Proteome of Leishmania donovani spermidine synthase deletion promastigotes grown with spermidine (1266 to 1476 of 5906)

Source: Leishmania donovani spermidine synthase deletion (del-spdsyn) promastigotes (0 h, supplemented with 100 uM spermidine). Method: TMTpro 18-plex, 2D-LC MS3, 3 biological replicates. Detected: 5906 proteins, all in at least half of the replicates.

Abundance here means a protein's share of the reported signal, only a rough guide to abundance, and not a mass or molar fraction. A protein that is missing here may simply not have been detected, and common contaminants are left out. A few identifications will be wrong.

{"Gene": "LDBPK_260970", "Protein": "MRH domain-containing protein", "Share (%)": 0.015}
{"Gene": "LDBPK_343960", "Protein": "ER membrane protein complex subunit 1", "Share (%)": 0.015}
{"Gene": "LDBPK_241850", "Protein": "Fatty acid transporter protein-like protein", "Share (%)": 0.015}
{"Gene": "LDBPK_241080", "Protein": "AKAP7_NLS domain-containing protein", "Share (%)": 0.015}
{"Gene": "LDBPK_261970", "Protein": "Electon transport protein SCO1/SCO2, putative", "Share (%)": 0.014}
{"Gene": "LDBPK_331780", "Protein": "Cysteine desulfurase", "Share (%)": 0.014}
{"Gene": "LDBPK_260330", "Protein": "IU_nuc_hydro domain-containing protein", "Share (%)": 0.014}
{"Gene": "LDBPK_281150", "Protein": "Uncharacterized protein", "Share (%)": 0.014}
{"Gene": "LDBPK_261180", "Protein": "J domain-containing protein", "Share (%)": 0.014}
{"Gene": "LDBPK_290180", "Protein": "Uncharacterized protein", "Share (%)": 0.014}
{"Gene": "LDBPK_211480", "Protein": "Guanine nucleotide-binding protein subunit beta-like protein", "Share (%)": 0.014}
{"Gene": "LDBPK_281330", "Protein": "FHA domain-containing protein", "Share (%)": 0.014}
{"Gene": "LDBPK_231430", "Protein": "Membrane-bound acid phosphatase 2", "Share (%)": 0.014}
{"Gene": "LDBPK_301660", "Protein": "ER membrane protein complex subunit 4", "Share (%)": 0.014}
{"Gene": "LDBPK_010610", "Protein": "RNA ligase (ATP)", "Share (%)": 0.014}
{"Gene": "LDBPK_231000", "Protein": "Na/H antiporter-like protein", "Share (%)": 0.014}
{"Gene": "LDBPK_220880", "Protein": "Small nuclear ribonucleoprotein, putative", "Share (%)": 0.014}
{"Gene": "LDBPK_310750", "Protein": "Major Facilitator Superfamily protein", "Share (%)": 0.014}
{"Gene": "LDBPK_100760", "Protein": "Amino acid transporter, putative", "Share (%)": 0.014}
{"Gene": "LDBPK_190070", "Protein": "J domain-containing protein", "Share (%)": 0.014}
{"Gene": "LDBPK_230790", "Protein": "BING4CT domain-containing protein", "Share (%)": 0.014}
{"Gene": "LDBPK_171320", "Protein": "Histone H2B", "Share (%)": 0.014}
{"Gene": "LDBPK_331480", "Protein": "Uncharacterized protein", "Share (%)": 0.014}
{"Gene": "LDBPK_280290", "Protein": "Uncharacterized protein", "Share (%)": 0.014}
{"Gene": "LDBPK_080480", "Protein": "Small ubiquitin protein, putative", "Share (%)": 0.014}
{"Gene": "LDBPK_150080", "Protein": "Uncharacterized protein", "Share (%)": 0.014}
{"Gene": "LDBPK_071150", "Protein": "RNA binding protein-like protein", "Share (%)": 0.014}
{"Gene": "LDBPK_354700", "Protein": "J domain-containing protein", "Share (%)": 0.014}
{"Gene": "LDBPK_050460", "Protein": "Nucleolar GTP-binding protein 2", "Share (%)": 0.014}
{"Gene": "LDBPK_261250", "Protein": "J domain-containing protein", "Share (%)": 0.014}
{"Gene": "LDBPK_080330", "Protein": "Mitochondrial associated ribonuclease, putative", "Share (%)": 0.014}
{"Gene": "LDBPK_151310", "Protein": "DNA topoisomerase 2", "Share (%)": 0.014}
{"Gene": "LDBPK_280770", "Protein": "Sas10 domain-containing protein", "Share (%)": 0.014}
{"Gene": "LDBPK_321660", "Protein": "Mannose-6-phosphate isomerase", "Share (%)": 0.014}
{"Gene": "LDBPK_251730", "Protein": "Uncharacterized protein", "Share (%)": 0.014}
{"Gene": "LDBPK_140700", "Protein": "Elongation of fatty acids protein", "Share (%)": 0.014}
{"Gene": "LDBPK_070780", "Protein": "Topoisomerase-related function protein-like protein", "Share (%)": 0.014}
{"Gene": "LDBPK_363520", "Protein": "Bromo domain-containing protein", "Share (%)": 0.014}
{"Gene": "LDBPK_210590", "Protein": "Tetratricopeptide repeat family protein", "Share (%)": 0.014}
{"Gene": "LDBPK_303010", "Protein": "Uncharacterized protein", "Share (%)": 0.014}
{"Gene": "LDBPK_354340", "Protein": "Uncharacterized protein", "Share (%)": 0.014}
{"Gene": "LDBPK_160270", "Protein": "AB hydrolase-1 domain-containing protein", "Share (%)": 0.014}
{"Gene": "LDBPK_070460", "Protein": "Leucine-rich repeat-containing protein 51", "Share (%)": 0.014}
{"Gene": "LDBPK_363220", "Protein": "Fibrillarin", "Share (%)": 0.014}
{"Gene": "LDBPK_110930", "Protein": "Uncharacterized protein", "Share (%)": 0.014}
{"Gene": "LDBPK_366580", "Protein": "Serine/threonine-protein kinase TOR", "Share (%)": 0.014}
{"Gene": "LDBPK_270110", "Protein": "Uncharacterized protein", "Share (%)": 0.014}
{"Gene": "LDBPK_110900", "Protein": "60S ribosomal protein L24, putative", "Share (%)": 0.014}
{"Gene": "LDBPK_060950", "Protein": "Uncharacterized protein", "Share (%)": 0.014}
{"Gene": "LDBPK_302380", "Protein": "ADP-ribosylation factor-like protein", "Share (%)": 0.014}
{"Gene": "LDBPK_041210", "Protein": "tRNA nucleotidyltransferase, putative", "Share (%)": 0.014}
{"Gene": "LDBPK_170520", "Protein": "Uncharacterized protein", "Share (%)": 0.014}
{"Gene": "LDBPK_110520", "Protein": "Nucleobase transporter", "Share (%)": 0.014}
{"Gene": "LDBPK_171120", "Protein": "Glycosyltransferase (GlcNAc) family protein", "Share (%)": 0.014}
{"Gene": "LDBPK_240440", "Protein": "Hypothetical predicted transmembrane protein", "Share (%)": 0.014}
{"Gene": "LDBPK_131340", "Protein": "Uncharacterized protein", "Share (%)": 0.014}
{"Gene": "LDBPK_242250", "Protein": "GP-PDE domain-containing protein", "Share (%)": 0.014}
{"Gene": "LDBPK_271520", "Protein": "Eukaryotic translation initiation factor eIF-4E, putative", "Share (%)": 0.014}
{"Gene": "LDBPK_362930", "Protein": "Flagellar Member 1", "Share (%)": 0.014}
{"Gene": "LDBPK_367120", "Protein": "Uncharacterized protein", "Share (%)": 0.014}
{"Gene": "LDBPK_130890", "Protein": "Uncharacterized protein", "Share (%)": 0.014}
{"Gene": "LDBPK_050200", "Protein": "G domain-containing protein", "Share (%)": 0.014}
{"Gene": "LDBPK_200280", "Protein": "Midasin", "Share (%)": 0.014}
{"Gene": "LDBPK_280140", "Protein": "Pantothenate kinase subunit, putative", "Share (%)": 0.014}
{"Gene": "LDBPK_362810", "Protein": "Uncharacterized protein", "Share (%)": 0.014}
{"Gene": "LDBPK_342060", "Protein": "G-actin binding protein, putative", "Share (%)": 0.014}
{"Gene": "LDBPK_261100", "Protein": "Axonemal dynein light chain, putative", "Share (%)": 0.014}
{"Gene": "LDBPK_321930", "Protein": "Rab11B GTPase, putative", "Share (%)": 0.014}
{"Gene": "LDBPK_252060", "Protein": "Uncharacterized protein", "Share (%)": 0.014}
{"Gene": "LDBPK_323500", "Protein": "Chaperone protein DNAj, putative", "Share (%)": 0.014}
{"Gene": "LDBPK_342630", "Protein": "Signal recognition particle subunit SRP68", "Share (%)": 0.014}
{"Gene": "LDBPK_292470", "Protein": "Aspartyl aminopeptidase, putative", "Share (%)": 0.014}
{"Gene": "LDBPK_090890", "Protein": "Uncharacterized protein", "Share (%)": 0.014}
{"Gene": "LDBPK_291730", "Protein": "Transmembrane 9 superfamily member", "Share (%)": 0.014}
{"Gene": "LDBPK_364730", "Protein": "60S ribosomal protein L18, putative", "Share (%)": 0.014}
{"Gene": "LDBPK_362280", "Protein": "COP-coated vesicle membrane protein erv25, putative", "Share (%)": 0.014}
{"Gene": "LDBPK_331660", "Protein": "Ribulose-phosphate 3-epimerase", "Share (%)": 0.014}
{"Gene": "LDBPK_262350", "Protein": "60S ribosomal protein L35, putative", "Share (%)": 0.014}
{"Gene": "LDBPK_292660", "Protein": "Uncharacterized protein", "Share (%)": 0.014}
{"Gene": "LDBPK_290750", "Protein": "Elongation factor Ts, mitochondrial", "Share (%)": 0.014}
{"Gene": "LDBPK_364240", "Protein": "Tetratricopeptide SHNi-TPR domain-containing protein", "Share (%)": 0.014}
{"Gene": "LDBPK_311690", "Protein": "Uncharacterized protein", "Share (%)": 0.014}
{"Gene": "LDBPK_350920", "Protein": "Uncharacterized protein", "Share (%)": 0.014}
{"Gene": "LDBPK_081030", "Protein": "Putative DUF1126 repeat-containing protein", "Share (%)": 0.014}
{"Gene": "LDBPK_170460", "Protein": "Uncharacterized protein", "Share (%)": 0.014}
{"Gene": "LDBPK_300900", "Protein": "Uncharacterized protein", "Share (%)": 0.014}
{"Gene": "LDBPK_363440", "Protein": "ECH_2 domain-containing protein", "Share (%)": 0.014}
{"Gene": "LDBPK_140980", "Protein": "Mitochondrial DNA polymerase I protein C, putative", "Share (%)": 0.014}
{"Gene": "LDBPK_251140", "Protein": "DNAj-like protein", "Share (%)": 0.014}
{"Gene": "LDBPK_131350", "Protein": "Kinesin-like protein", "Share (%)": 0.014}
{"Gene": "LDBPK_354490", "Protein": "Mitochondrial phosphate transporter, putative", "Share (%)": 0.014}
{"Gene": "LDBPK_141410", "Protein": "J domain-containing protein", "Share (%)": 0.014}
{"Gene": "LDBPK_051050", "Protein": "Uncharacterized protein", "Share (%)": 0.014}
{"Gene": "LDBPK_365630", "Protein": "Phosphoribosylpyrophosphate synthetase, putative", "Share (%)": 0.014}
{"Gene": "LDBPK_100550", "Protein": "Uncharacterized protein", "Share (%)": 0.014}
{"Gene": "LDBPK_161640", "Protein": "DNA polymerase", "Share (%)": 0.014}
{"Gene": "LDBPK_362860", "Protein": "Importin N-terminal domain-containing protein", "Share (%)": 0.014}
{"Gene": "LDBPK_220007", "Protein": "Transcription factor-like protein", "Share (%)": 0.014}
{"Gene": "LDBPK_260650", "Protein": "DUF2012 domain-containing protein", "Share (%)": 0.013}
{"Gene": "LDBPK_330280", "Protein": "RNA binding protein rggm, putative", "Share (%)": 0.013}
{"Gene": "LDBPK_300540", "Protein": "N-acetyltransferase B complex (NatB) non catalytic subunit family protein", "Share (%)": 0.013}
{"Gene": "LDBPK_313070", "Protein": "Serine/threonine-protein kinase, putative", "Share (%)": 0.013}
{"Gene": "LDBPK_220100", "Protein": "Amino acid permease, putative", "Share (%)": 0.013}
{"Gene": "LDBPK_161650", "Protein": "Guanine nucleotide-binding protein subunit beta-like protein", "Share (%)": 0.013}
{"Gene": "LDBPK_320620", "Protein": "J domain-containing protein", "Share (%)": 0.013}
{"Gene": "LDBPK_310780", "Protein": "Uncharacterized protein", "Share (%)": 0.013}
{"Gene": "LDBPK_050060", "Protein": "Major vault protein, putative", "Share (%)": 0.013}
{"Gene": "LDBPK_170760", "Protein": "Uncharacterized protein", "Share (%)": 0.013}
{"Gene": "LDBPK_050680", "Protein": "Sre-2/carboxylate carrier-like protein", "Share (%)": 0.013}
{"Gene": "LDBPK_044310", "Protein": "Uncharacterized protein", "Share (%)": 0.013}
{"Gene": "LDBPK_311970", "Protein": "Dihydrouridine synthase (Dus), putative", "Share (%)": 0.013}
{"Gene": "LDBPK_323060", "Protein": "Ubiquitin hydrolase, putative", "Share (%)": 0.013}
{"Gene": "LDBPK_120880", "Protein": "SET domain-containing protein", "Share (%)": 0.013}
{"Gene": "LDBPK_030550", "Protein": "Quinone oxidoreductase, putative", "Share (%)": 0.013}
{"Gene": "LDBPK_352350", "Protein": "Uncharacterized protein", "Share (%)": 0.013}
{"Gene": "LDBPK_231720", "Protein": "Inositol hexakisphosphate family protein", "Share (%)": 0.013}
{"Gene": "LDBPK_361960", "Protein": "CBF/Mak21 family protein", "Share (%)": 0.013}
{"Gene": "LDBPK_354990", "Protein": "Uncharacterized protein", "Share (%)": 0.013}
{"Gene": "LDBPK_210560", "Protein": "Uncharacterized protein", "Share (%)": 0.013}
{"Gene": "LDBPK_251900", "Protein": "Uncharacterized protein", "Share (%)": 0.013}
{"Gene": "LDBPK_300810", "Protein": "Hypothetical_protein_conserved", "Share (%)": 0.013}
{"Gene": "LDBPK_070660", "Protein": "Electron transfer flavoprotein-ubiquinone oxidoreductase", "Share (%)": 0.013}
{"Gene": "LDBPK_361930", "Protein": "ATP-dependent RNA helicase eIF4A", "Share (%)": 0.013}
{"Gene": "LDBPK_170140", "Protein": "Receptor-type adenylate cyclase b", "Share (%)": 0.013}
{"Gene": "LDBPK_303410", "Protein": "Calmodulin-related protein, putative", "Share (%)": 0.013}
{"Gene": "LDBPK_240290", "Protein": "E3 ubiquitin-protein ligase listerin", "Share (%)": 0.013}
{"Gene": "LDBPK_210060", "Protein": "Uncharacterized protein", "Share (%)": 0.013}
{"Gene": "LDBPK_302590", "Protein": "Formate--tetrahydrofolate ligase", "Share (%)": 0.013}
{"Gene": "LDBPK_364780", "Protein": "Myosin heavy chain kinase a-like protein", "Share (%)": 0.013}
{"Gene": "LDBPK_181120", "Protein": "Methyltransferase, putative", "Share (%)": 0.013}
{"Gene": "LDBPK_091280", "Protein": "AAA family ATPase, putative", "Share (%)": 0.013}
{"Gene": "LDBPK_365340", "Protein": "Uncharacterized protein", "Share (%)": 0.013}
{"Gene": "LDBPK_170240", "Protein": "Uncharacterized protein", "Share (%)": 0.013}
{"Gene": "LDBPK_251240", "Protein": "WD domain, G-beta repeat family protein", "Share (%)": 0.013}
{"Gene": "LDBPK_324140", "Protein": "GIPL galf transferase, putative", "Share (%)": 0.013}
{"Gene": "LDBPK_251110", "Protein": "Uncharacterized protein", "Share (%)": 0.013}
{"Gene": "LDBPK_050030", "Protein": "Ras-like small GTPases, putative", "Share (%)": 0.013}
{"Gene": "LDBPK_362890", "Protein": "Acetyltransferase-like protein", "Share (%)": 0.013}
{"Gene": "LDBPK_352150", "Protein": "Vesicle-associated membrane protein, putative", "Share (%)": 0.013}
{"Gene": "LDBPK_281470", "Protein": "Haloacid dehalogenase-like hydrolase-like protein", "Share (%)": 0.013}
{"Gene": "LDBPK_210530", "Protein": "Vacuolar protein sorting-associated protein 35", "Share (%)": 0.013}
{"Gene": "LDBPK_270670", "Protein": "Glutaredoxin-like protein", "Share (%)": 0.013}
{"Gene": "LDBPK_221340", "Protein": "Serine-threonin protein phosphatase, putative", "Share (%)": 0.013}
{"Gene": "LDBPK_220730", "Protein": "IQ motif and ubiquitin-like domain-containing protein", "Share (%)": 0.013}
{"Gene": "LDBPK_330700", "Protein": "Uncharacterized protein", "Share (%)": 0.013}
{"Gene": "LDBPK_100430", "Protein": "Dihydroxyacetone kinase 1-like protein", "Share (%)": 0.013}
{"Gene": "LDBPK_331790", "Protein": "DNA polymerase", "Share (%)": 0.013}
{"Gene": "LDBPK_130830", "Protein": "N(2), N(2)-dimethylguanosine tRNA methyltransferase, putative", "Share (%)": 0.013}
{"Gene": "LDBPK_150430", "Protein": "60S acidic ribosomal protein, putative", "Share (%)": 0.013}
{"Gene": "LDBPK_261280", "Protein": "Uncharacterized protein", "Share (%)": 0.013}
{"Gene": "LDBPK_040480", "Protein": "Uncharacterized protein", "Share (%)": 0.013}
{"Gene": "LDBPK_100370", "Protein": "Folate/biopterin transporter, putative", "Share (%)": 0.013}
{"Gene": "LDBPK_350710", "Protein": "Vacuolar ATP synthase subunit d, putative", "Share (%)": 0.013}
{"Gene": "LDBPK_361120", "Protein": "DDT domain-containing protein", "Share (%)": 0.013}
{"Gene": "LDBPK_351600", "Protein": "Nuclear pore complex protein Nup85", "Share (%)": 0.013}
{"Gene": "LDBPK_291600", "Protein": "Nodulin-like domain-containing protein", "Share (%)": 0.013}
{"Gene": "LDBPK_252260", "Protein": "Ubiquitin-like domain-containing protein", "Share (%)": 0.013}
{"Gene": "LDBPK_150560", "Protein": "Uncharacterized protein", "Share (%)": 0.013}
{"Gene": "LDBPK_332650", "Protein": "UDP-N-acetylglucosamine pyrophosphorylase, putative", "Share (%)": 0.013}
{"Gene": "LDBPK_210240", "Protein": "CHAT domain-containing protein", "Share (%)": 0.013}
{"Gene": "LDBPK_361240", "Protein": "Uncharacterized protein", "Share (%)": 0.013}
{"Gene": "LDBPK_230040", "Protein": "Beta propeller protein, putative", "Share (%)": 0.013}
{"Gene": "LDBPK_262690", "Protein": "BRCT domain-containing protein", "Share (%)": 0.013}
{"Gene": "LDBPK_332020", "Protein": "CAF1C_H4-bd domain-containing protein", "Share (%)": 0.013}
{"Gene": "LDBPK_364260", "Protein": "Uncharacterized protein", "Share (%)": 0.013}
{"Gene": "LDBPK_360880", "Protein": "ADP-ribosylation factor-like protein", "Share (%)": 0.013}
{"Gene": "LDBPK_181050", "Protein": "5-oxoprolinase, putative", "Share (%)": 0.013}
{"Gene": "LDBPK_211300", "Protein": "40S ribosomal protein S23, putative", "Share (%)": 0.013}
{"Gene": "LDBPK_366660", "Protein": "Rib72 protein-like protein", "Share (%)": 0.012}
{"Gene": "LDBPK_030880", "Protein": "Peter pan protein, putative", "Share (%)": 0.012}
{"Gene": "LDBPK_160090", "Protein": "DUF4110 domain-containing protein", "Share (%)": 0.012}
{"Gene": "LDBPK_261520", "Protein": "Glutaredoxin domain-containing protein", "Share (%)": 0.012}
{"Gene": "LDBPK_312910", "Protein": "Smr domain-containing protein", "Share (%)": 0.012}
{"Gene": "LDBPK_343340", "Protein": "Uncharacterized protein", "Share (%)": 0.012}
{"Gene": "LDBPK_020630", "Protein": "Nop14-like family, putative", "Share (%)": 0.012}
{"Gene": "LDBPK_261200", "Protein": "Uncharacterized protein", "Share (%)": 0.012}
{"Gene": "LDBPK_351430", "Protein": "Peroxisome targeting signal 1 receptor, putative", "Share (%)": 0.012}
{"Gene": "LDBPK_353990", "Protein": "Uncharacterized protein", "Share (%)": 0.012}
{"Gene": "LDBPK_352520", "Protein": "Ribosome biogenesis protein NOP53", "Share (%)": 0.012}
{"Gene": "LDBPK_302250", "Protein": "Mitochondrial carrier protein", "Share (%)": 0.012}
{"Gene": "LDBPK_250730", "Protein": "Uncharacterized protein", "Share (%)": 0.012}
{"Gene": "LDBPK_340560", "Protein": "Gamma-soluble NSF attachment protein", "Share (%)": 0.012}
{"Gene": "LDBPK_161630", "Protein": "Endoplasmic reticulum oxidoreductin, putative", "Share (%)": 0.012}
{"Gene": "LDBPK_340160", "Protein": "Malate dehydrogenase", "Share (%)": 0.012}
{"Gene": "LDBPK_351840", "Protein": "COP-coated vesicle membrane protein gp25L, putative", "Share (%)": 0.012}
{"Gene": "LDBPK_070140", "Protein": "Bms1-type G domain-containing protein", "Share (%)": 0.012}
{"Gene": "LDBPK_030180", "Protein": "U2 splicing auxiliary factor, putative", "Share (%)": 0.012}
{"Gene": "LDBPK_191030", "Protein": "Uncharacterized protein", "Share (%)": 0.012}
{"Gene": "LDBPK_280560", "Protein": "RAD50 DNA repair-like protein", "Share (%)": 0.012}
{"Gene": "LDBPK_281860", "Protein": "SAM_MT_RSMB_NOP domain-containing protein", "Share (%)": 0.012}
{"Gene": "LDBPK_366190", "Protein": "Uncharacterized protein", "Share (%)": 0.012}
{"Gene": "LDBPK_366680", "Protein": "Ribosome biogenesis protein NSA2 homolog", "Share (%)": 0.012}
{"Gene": "LDBPK_231190", "Protein": "Uncharacterized protein", "Share (%)": 0.012}
{"Gene": "LDBPK_341880", "Protein": "Ubiquitin-like protein", "Share (%)": 0.012}
{"Gene": "LDBPK_161450", "Protein": "ADP-ribosylation factor-like protein 6", "Share (%)": 0.012}
{"Gene": "LDBPK_320380", "Protein": "Protein SEY1 homolog", "Share (%)": 0.012}
{"Gene": "LDBPK_071330", "Protein": "Chorein N-terminal domain-containing protein", "Share (%)": 0.012}
{"Gene": "LDBPK_041050", "Protein": "Acyltransferase-like protein, copy 2", "Share (%)": 0.012}
{"Gene": "LDBPK_320760", "Protein": "Pan3_PK domain-containing protein", "Share (%)": 0.012}
{"Gene": "LDBPK_313250", "Protein": "Phosphatidylethanolaminen-methyltransferase-lik e protein", "Share (%)": 0.012}
{"Gene": "LDBPK_090610", "Protein": "Uncharacterized protein", "Share (%)": 0.012}
{"Gene": "LDBPK_367250", "Protein": "Uncharacterized protein", "Share (%)": 0.012}
{"Gene": "LDBPK_150600", "Protein": "Uncharacterized protein", "Share (%)": 0.012}
{"Gene": "LDBPK_262550", "Protein": "J domain-containing protein", "Share (%)": 0.012}
{"Gene": "LDBPK_030950", "Protein": "MORN repeat, putative", "Share (%)": 0.012}
{"Gene": "LDBPK_030560", "Protein": "Uncharacterized protein", "Share (%)": 0.012}
{"Gene": "LDBPK_120661", "Protein": "Uncharacterized protein", "Share (%)": 0.012}
{"Gene": "LDBPK_212030", "Protein": "Uncharacterized protein", "Share (%)": 0.012}
{"Gene": "LDBPK_310410", "Protein": "Calpain-like cysteine peptidase, putative", "Share (%)": 0.012}
{"Gene": "LDBPK_211280", "Protein": "Kinesin, putative", "Share (%)": 0.012}
{"Gene": "LDBPK_190660", "Protein": "Plastid-encoded RNA polymerase subunit alpha", "Share (%)": 0.012}